# Aspartyl aminopeptidase (dnpep) in Xenopus tropicalis

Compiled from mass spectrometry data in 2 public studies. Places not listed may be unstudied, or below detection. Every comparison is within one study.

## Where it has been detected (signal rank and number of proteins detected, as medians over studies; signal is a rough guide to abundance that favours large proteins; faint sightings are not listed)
  embryo: no. 300 of 1900 (1 study)
  toe tip: no. 1300 of 2300 (1 study)
  toe tip with claw: no. 1300 of 2100 (1 study)